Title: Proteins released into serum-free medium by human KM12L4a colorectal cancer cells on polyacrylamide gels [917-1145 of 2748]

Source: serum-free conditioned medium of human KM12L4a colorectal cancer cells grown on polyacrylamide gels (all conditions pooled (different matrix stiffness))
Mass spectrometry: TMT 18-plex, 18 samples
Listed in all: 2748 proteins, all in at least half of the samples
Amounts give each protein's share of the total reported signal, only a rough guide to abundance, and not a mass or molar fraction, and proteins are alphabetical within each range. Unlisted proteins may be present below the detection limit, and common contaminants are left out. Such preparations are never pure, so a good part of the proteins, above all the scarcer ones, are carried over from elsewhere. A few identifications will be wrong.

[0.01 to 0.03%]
symbol,description,known location
ABCF1,ATP-binding cassette sub-family F member 1,cytoplasm and nucleus
ABCF2,ATP-binding cassette sub-family F member 2,
ABI1,Abl interactor 1,cytoplasm and nucleus
ACADM,"Medium-chain specific acyl-CoA dehydrogenase, mitochondrial",mitochondrion
ACADS,"Short-chain specific acyl-CoA dehydrogenase, mitochondrial",mitochondrion
ACAT1,"Acetyl-CoA acetyltransferase, mitochondrial",mitochondrion
ACO2,"Aconitate hydratase, mitochondrial",mitochondrion
ADAM17,Disintegrin and metalloproteinase domain-containing protein 17,cell membrane
ADAR,Double-stranded RNA-specific adenosine deaminase,cytoplasm and nucleus
AHCYL1/AHCYL2,S-adenosylhomocysteine hydrolase-like protein 1,endoplasmic reticulum and cytoplasm
AIMP2,Aminoacyl tRNA synthase complex-interacting multifunctional protein 2,cytoplasm and cytosol
AK1,Adenylate kinase isoenzyme 1,cytoplasm
AKR1A1,Aldo-keto reductase family 1 member A1,cytoplasm and cytosol
ALDH18A1,Delta-1-pyrroline-5-carboxylate synthase,mitochondrion
ALDH1A3,Retinaldehyde dehydrogenase 3,cytoplasm
ANG,Angiogenin,secreted and nucleus
ANXA7,Annexin A7,
AP3B1,AP-3 complex subunit beta-1,cytoplasmic vesicle and clathrin-coated vesicle membrane
APMAP,Adipocyte plasma membrane-associated protein,membrane
ARF1/ARF3,ADP-ribosylation factor 1,Golgi and synapse
ARGLU1,Arginine and glutamate-rich protein 1,nucleus and chromosome
ARHGAP1,Rho GTPase-activating protein 1,cytoplasm
ARHGEF7,Rho guanine nucleotide exchange factor 7,cell junction and focal adhesion
ARPC3,Actin-related protein 2/3 complex subunit 3,cytoplasm and cytoskeleton
ATP6AP2,Renin receptor,endoplasmic reticulum and lysosome
ATP6V1B2/ATP6V1B1,"V-type proton ATPase subunit B, brain isoform",apical cell membrane and melanosome
ATP6V1C1,V-type proton ATPase subunit C 1,cytoplasmic vesicle and secretory vesicle
ATXN2L,Ataxin-2-like protein,membrane and cytoplasm
B3GNT7,"UDP-GlcNAc:betaGal beta-1,3-N-acetylglucosaminyltransferase 7",Golgi
BPNT2,"Golgi-resident adenosine 3',5'-bisphosphate 3'-phosphatase",Golgi
CA12,Carbonic anhydrase 12,membrane and cell membrane
CAB39,Calcium-binding protein 39,cytoplasm
CAD,Multifunctional protein CAD,cytoplasm and nucleus
CALM3/CALM2/CALM1,Calmodulin-3,cytoplasm and cytoskeleton
CAPN1,Calpain-1 catalytic subunit,cytoplasm and cell membrane
CARM1,Histone-arginine methyltransferase CARM1,nucleus and cytoplasm
CCDC25,Coiled-coil domain-containing protein 25,cell membrane and endomembrane system
CD46,Membrane cofactor protein,cytoplasmic vesicle and secretory vesicle
CDC42BPB,Serine/threonine-protein kinase MRCK beta,cytoplasm and cell membrane
CDK1,Cyclin-dependent kinase 1,nucleus and cytoplasm
CHMP1A,Charged multivesicular body protein 1a,cytoplasm and endosome membrane
CIAPIN1,Anamorsin,cytoplasm and nucleus
CIT,Citron Rho-interacting kinase,cytoplasm
CLEC16A,Protein CLEC16A,endosome membrane and lysosome
CMPK1,UMP-CMP kinase,nucleus and cytoplasm
CNPY3,Protein canopy homolog 3,endoplasmic reticulum
COL5A1,Collagen alpha-1(V) chain,secreted and extracellular space
COPS2,COP9 signalosome complex subunit 2,cytoplasm and nucleus
CRK,Adapter molecule crk,cytoplasm and cell membrane
CSTF1,Cleavage stimulation factor subunit 1,nucleus
CTNNBL1,Beta-catenin-like protein 1,nucleus and cytoplasm
CTPS1,CTP synthase 1,cytoplasm and cytosol
CUL2,Cullin-2,nucleus
CYFIP1/CYFIP2,Cytoplasmic FMR1-interacting protein 1,cytoplasm and perinuclear region
CYRIB,CYFIP-related Rac1 interactor B,membrane and mitochondrion
DCPS,m7GpppX diphosphatase,cytoplasm and nucleus
DCTN1,Dynactin subunit 1,cytoplasm and cytoskeleton
DDR1,Epithelial discoidin domain-containing receptor 1,cell membrane and secreted
DDX6,Probable ATP-dependent RNA helicase DDX6,cytoplasm and p-body
DEK,Protein DEK,nucleus
DNAJA2,DnaJ homolog subfamily A member 2,membrane
DNAJC9,DnaJ homolog subfamily C member 9,nucleus and cytoplasm
DPP7,Dipeptidyl peptidase 2,lysosome and cytoplasmic vesicle
DRG1,Developmentally-regulated GTP-binding protein 1,nucleus and cytoplasm
ECPAS,Proteasome adapter and scaffold protein ECM29,endoplasmic reticulum and endosome
EEA1,Early endosome antigen 1,cytoplasm and early endosome membrane
EFNB1,Ephrin-B1,cell membrane and membrane raft
EFNB2,Ephrin-B2,cell membrane and cell junction
EIF2B1,Translation initiation factor eIF2B subunit alpha,cytoplasm and cytosol
EIF2S2,Eukaryotic translation initiation factor 2 subunit 2,cytoplasm and cytosol
EIF3M,Eukaryotic translation initiation factor 3 subunit M,cytoplasm
EIF4G2,Eukaryotic translation initiation factor 4 gamma 2,
ELAVL1,ELAV-like protein 1,cytoplasm and nucleus
ELOB,Elongin-B,nucleus
ENSA,Alpha-endosulfine,cytoplasm
EPPK1,Epiplakin,cytoplasm and cytoskeleton
ETF1,Eukaryotic peptide chain release factor subunit 1,cytoplasm
EXTL2,Exostosin-like 2,endoplasmic reticulum and secreted
F11R,Junctional adhesion molecule A,cell junction and tight junction
FAM3C,Protein FAM3C,secreted and cytoplasmic vesicle
FGFR4,Fibroblast growth factor receptor 4,cell membrane and endosome
FLII,Protein flightless-1 homolog,nucleus and cytoplasm
FRAS1,Extracellular matrix organizing protein FRAS1,cell membrane
GABARAP,Gamma-aminobutyric acid receptor-associated protein,cytoplasmic vesicle and autophagosome membrane
GALNT4,Polypeptide N-acetylgalactosaminyltransferase 4,Golgi
GALNT5,Polypeptide N-acetylgalactosaminyltransferase 5,Golgi
GET3,ATPase GET3,cytoplasm and endoplasmic reticulum
GLUL,Glutamine synthetase,cytoplasm and cytosol
GMDS,"GDP-mannose 4,6 dehydratase",
GNAQ,Guanine nucleotide-binding protein G(q) subunit alpha,cell membrane and Golgi
GOLIM4,Golgi integral membrane protein 4,Golgi and endosome membrane
GPS1,COP9 signalosome complex subunit 1,cytoplasm and nucleus
GSTO1,Glutathione S-transferase omega-1,cytoplasm and cytosol
GSTP1,Glutathione S-transferase P,cytoplasm and mitochondrion
H1-10,Histone H1.10,nucleus and chromosome
HACD3,Very-long-chain (3R)-3-hydroxyacyl-CoA dehydratase 3,endoplasmic reticulum
HADH,"Hydroxyacyl-coenzyme A dehydrogenase, mitochondrial",mitochondrion
HDAC2,Histone deacetylase 2,nucleus and cytoplasm
HDLBP,Vigilin,cytoplasm and nucleus
HEBP1,Heme-binding protein 1,cytoplasm
HGS,Hepatocyte growth factor-regulated tyrosine kinase substrate,cytoplasm and early endosome membrane
HIP1,Huntingtin-interacting protein 1,cytoplasm and nucleus
HIP1R,Huntingtin-interacting protein 1-related protein,cytoplasm and perinuclear region
HMBS,Porphobilinogen deaminase,cytoplasm and cytosol
HNRNPF,Heterogeneous nuclear ribonucleoprotein F,nucleus and nucleoplasm
HNRNPLL,Heterogeneous nuclear ribonucleoprotein L-like,
HPSE,Heparanase,lysosome and secreted
HS3ST1,Heparan sulfate glucosamine 3-O-sulfotransferase 1,Golgi
HS6ST2,Heparan-sulfate 6-O-sulfotransferase 2,membrane
HUWE1,E3 ubiquitin-protein ligase HUWE1,cytoplasm and nucleus
HYPK,Huntingtin-interacting protein K,nucleus and cytoplasm
IARS2,"Isoleucine--tRNA ligase, mitochondrial",mitochondrion
IMPDH2,Inosine-5'-monophosphate dehydrogenase 2,cytoplasm and nucleus
JMJD1C,Probable JmjC domain-containing histone demethylation protein 2C,nucleus
KIF4A,Chromosome-associated kinesin KIF4A,nucleus and cytoplasm
KLC2,Kinesin light chain 2,cytoplasm and cytoskeleton
LAMP1,Lysosome-associated membrane glycoprotein 1,lysosome and endosome membrane
LARP1,La-related protein 1,cytoplasm and cytoplasmic granule
LMO7,LIM domain only protein 7,
LYAR,Cell growth-regulating nucleolar protein,nucleus and nucleolus
LYN,Tyrosine-protein kinase Lyn,cell membrane and nucleus
MAP2K2,Dual specificity mitogen-activated protein kinase kinase 2,cytoplasm and membrane
MAPRE1,Microtubule-associated protein RP/EB family member 1,cytoplasm and cytoskeleton
MBTPS1,Membrane-bound transcription factor site-1 protease,endoplasmic reticulum and Golgi
MCTS2/MCTS1,Malignant T-cell-amplified sequence 2,cytoplasm
MDK,Midkine,secreted
METAP2,Methionine aminopeptidase 2,cytoplasm
MFGE8,Lactadherin,membrane and secreted
MGAT1,"Alpha-1,3-mannosyl-glycoprotein 2-beta-N-acetylglucosaminyltransferase",Golgi and cytoplasm
MLEC,Malectin,endoplasmic reticulum
MPZL1,Myelin protein zero-like protein 1,membrane
MTA2,Metastasis-associated protein MTA2,nucleus
MYL12A/MYL12B,Myosin regulatory light chain 12A,
MYO18A,Unconventional myosin-XVIIIa,Golgi and cytoplasm
NAA25,"N-alpha-acetyltransferase 25, NatB auxiliary subunit",cytoplasm
NAA50,N-alpha-acetyltransferase 50,cytoplasm and nucleus
NACA/NACA4P,"Nascent polypeptide-associated complex subunit alpha, muscle-specific form",cytoplasm and nucleus
NAPA,Alpha-soluble NSF attachment protein,cell membrane
NEU1,Sialidase-1,lysosome and cell membrane
NLE1,Notchless protein homolog 1,nucleus and nucleolus
NMI,N-myc-interactor,cytoplasm and nucleus
NOC2L,Nucleolar complex protein 2 homolog,nucleus and nucleoplasm
NRDC,Nardilysin,mitochondrion and cell projection
NT5E,5'-nucleotidase,cell membrane
NTRK2,BDNF/NT-3 growth factors receptor,cell membrane and endosome membrane
NUDT21,Cleavage and polyadenylation specificity factor subunit 5,nucleus and cytoplasm
OPA1,"Dynamin-like GTPase OPA1, mitochondrial",mitochondrion
OTUB1,Ubiquitin thioesterase OTUB1,cytoplasm
PBK,Lymphokine-activated killer T-cell-originated protein kinase,
PCDHB13,Protocadherin beta-13,cell membrane
PCSK5,Proprotein convertase subtilisin/kexin type 5,secreted and endomembrane system
PCYOX1,Prenylcysteine oxidase 1,lysosome
PDS5A,Sister chromatid cohesion protein PDS5 homolog A,nucleus
PFDN1,Prefoldin subunit 1,
PFKL,"ATP-dependent 6-phosphofructokinase, liver type",cytoplasm
PGM3,Phosphoacetylglucosamine mutase,
POFUT1,GDP-fucose protein O-fucosyltransferase 1,endoplasmic reticulum
POR,NADPH--cytochrome P450 reductase,endoplasmic reticulum
PPP1R12A,Protein phosphatase 1 regulatory subunit 12A,cytoplasm and cytoskeleton
PRKAA1,5'-AMP-activated protein kinase catalytic subunit alpha-1,cytoplasm and nucleus
PRPF6,Pre-mRNA-processing factor 6,nucleus and nucleoplasm
PRRC2C,Protein PRRC2C,cytoplasm and stress granule
PSMB2,Proteasome subunit beta type-2,cytoplasm and nucleus
PSMB4,Proteasome subunit beta type-4,cytoplasm and nucleus
PSMC2,26S proteasome regulatory subunit 7,cytoplasm
PSMC6,26S proteasome regulatory subunit 10B,cytoplasm and nucleus
PSMD11,26S proteasome non-ATPase regulatory subunit 11,nucleus and cytoplasm
PSMD6,26S proteasome non-ATPase regulatory subunit 6,
PSMD9,26S proteasome non-ATPase regulatory subunit 9,
PSME3,Proteasome activator complex subunit 3,nucleus and cytoplasm
PUF60,Poly(U)-binding-splicing factor PUF60,nucleus
PVR,Poliovirus receptor,cell membrane and secreted
RAB11A/RAB11B,Ras-related protein Rab-11A,cell membrane and endosome membrane
RAB2A/RAB2B,Ras-related protein Rab-2A,endoplasmic reticulum and melanosome
RAD23B,UV excision repair protein RAD23 homolog B,nucleus and cytoplasm
RAE1,mRNA export factor RAE1,cytoplasm and nucleus
RAP1B/RAP1BL,Ras-related protein Rap-1b,cell membrane and cytoplasm
RBBP6,E3 ubiquitin-protein ligase RBBP6,nucleus and nucleolus
RECQL,ATP-dependent DNA helicase Q1,nucleus
RNF20,E3 ubiquitin-protein ligase BRE1A,nucleus
RNH1,Ribonuclease inhibitor,cytoplasm and nucleus
ROCK2,Rho-associated protein kinase 2,cytoplasm and cell membrane
RPL8,Large ribosomal subunit protein uL2,cytoplasm
RRP9,U3 small nucleolar RNA-interacting protein 2,nucleus and nucleolus
RSU1,Ras suppressor protein 1,
RTCB,RNA-splicing ligase RtcB homolog,nucleus and cytoplasm
RTRAF,"RNA transcription, translation and transport factor protein",nucleus and cytoplasm
S100A11,Protein S100-A11,cytoplasm and nucleus
SAR1A,Small COPII coat GTPase SAR1A,endoplasmic reticulum and Golgi
SART3,"Spliceosome associated factor 3, U4/U6 recycling protein",nucleus and nucleoplasm
SDHA,"Succinate dehydrogenase [ubiquinone] flavoprotein subunit, mitochondrial",mitochondrion
SEC23B,Protein transport protein Sec23B,cytoplasmic vesicle and copii-coated vesicle membrane
SF1,Splicing factor 1,nucleus
SHMT1,"Serine hydroxymethyltransferase, cytosolic",cytoplasm
SMC4,Structural maintenance of chromosomes protein 4,nucleus and cytoplasm
SNRPA1,U2 small nuclear ribonucleoprotein A',nucleus
SNX6,Sorting nexin-6,early endosome and early endosome membrane
SOD3,Extracellular superoxide dismutase [Cu-Zn],secreted and extracellular space
SPAG9,C-Jun-amino-terminal kinase-interacting protein 4,cytoplasm and perinuclear region
SRP54,Signal recognition particle subunit SRP54,nucleus and cytoplasm
SRP72,Signal recognition particle subunit SRP72,cytoplasm and endoplasmic reticulum
SRRM2,Serine/arginine repetitive matrix protein 2,nucleus
SSBP1,"Single-stranded DNA-binding protein, mitochondrial",mitochondrion
STK39,STE20/SPS1-related proline-alanine-rich protein kinase,cytoplasm and nucleus
STXBP2,Syntaxin-binding protein 2,
SUCLG1,"Succinate--CoA ligase [ADP/GDP-forming] subunit alpha, mitochondrial",mitochondrion
SUGT1,Protein SGT1 homolog,cytoplasm and nucleus
SUMO1,Small ubiquitin-related modifier 1,nucleus and cytoplasm
TFG,Protein TFG,endoplasmic reticulum
TJP1,Tight junction protein 1,cell membrane and cell junction
TMOD3,Tropomodulin-3,cytoplasm and cytoskeleton
TMX1,Thioredoxin-related transmembrane protein 1,endoplasmic reticulum and mitochondrion
TPD52L2,Tumor protein D54,
TPP2,Tripeptidyl-peptidase 2,cytoplasm and nucleus
TRIM25,E3 ubiquitin/ISG15 ligase TRIM25,cytoplasm and stress granule
TSG101,Tumor susceptibility gene 101 protein,cytoplasm and early endosome membrane
TSNAX,Translin-associated protein X,cytoplasm and perinuclear region
TXLNA,Alpha-taxilin,
TXNL1,Thioredoxin-like protein 1,cytoplasm and nucleus
UBA6,Ubiquitin-like modifier-activating enzyme 6,
UBE2H,Ubiquitin-conjugating enzyme E2 H,
UBFD1,Ubiquitin domain-containing protein UBFD1,
UMPS,Uridine 5'-monophosphate synthase,
UPF3B,Regulator of nonsense transcripts 3B,nucleus and cytoplasm
VAT1,Synaptic vesicle membrane protein VAT-1 homolog,cytoplasm and mitochondrion
VDAC1,Non-selective voltage-gated ion channel VDAC1,mitochondrion and cell membrane
XPO7,Exportin-7,cytoplasm and nucleus
XYLT1,Xylosyltransferase 1,Golgi and secreted
ZG16B,Pancreatic adenocarcinoma up-regulated factor,secreted and cytoplasm